## LOC100527357, Usp domain-containing protein, Glycine max [I1L7V7]

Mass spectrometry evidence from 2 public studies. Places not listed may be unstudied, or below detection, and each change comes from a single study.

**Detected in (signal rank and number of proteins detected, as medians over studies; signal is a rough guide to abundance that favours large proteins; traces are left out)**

  alternative protein food  #1300 of 4300 (1 study)
  root  #3900 of 5500 (1 study)

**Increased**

  roots including hypocotyl of 4-day-old soybean seedlings, cultivar Enrei | flooding (2 days) vs non-flooded, in wild type | 3.7× (n=3)
  roots including hypocotyl of 4-day-old soybean seedlings, flooding-tolerant mutant line | flooding (2 days) vs non-flooded, in mutant line | 2.2× (n=3)